Title: Pias2 E3 SUMO-protein ligase PIAS2, Rattus norvegicus

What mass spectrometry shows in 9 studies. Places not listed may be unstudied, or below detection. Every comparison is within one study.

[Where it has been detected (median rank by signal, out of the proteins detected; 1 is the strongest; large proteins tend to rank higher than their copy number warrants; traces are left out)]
right ventricle; no. 1400 of 5300 (1 study)
bone marrow mesenchymal stromal cells; no. 1900 of 7300 (1 study)
heart primordium; no. 2300 of 7200 (1 study)
testis; no. 2500 of 5600 (1 study)
primitive heart tube; no. 2900 of 7100 (1 study)
cultured neuronal cells; no. 3400 of 6300 (1 study)
lung; no. 4100 of 7600 (2 studies, 3000 to 5100)
cardiomyocytes; no. 3600 of 5500 (1 study)
INS-1E cells; no. 5800 of 10000 (1 study)

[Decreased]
thapsigargin 200 nM (24 h) vs untreated — rat INS-1E insulinoma cells — 1.4x (n=2)

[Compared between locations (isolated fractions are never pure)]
testis vs kidney — Rattus norvegicus — 2.1x higher (n=4)